Title: CTHT_0032280 Ribose-phosphate pyrophosphokinase 1 in Chaetomium thermophilum [G0S554]

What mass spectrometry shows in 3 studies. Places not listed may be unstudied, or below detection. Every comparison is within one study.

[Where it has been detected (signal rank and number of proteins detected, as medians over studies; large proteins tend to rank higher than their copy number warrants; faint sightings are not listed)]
  cultured cells: no. 1300 of 5000 (1 study)
  mycelium: no. 1800 of 3700 (1 study)

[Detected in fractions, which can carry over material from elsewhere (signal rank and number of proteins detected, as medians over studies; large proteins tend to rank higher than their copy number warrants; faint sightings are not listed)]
  cultured cells, high-molecular-weight SEC fractions: no. 300 of 3000 (1 study)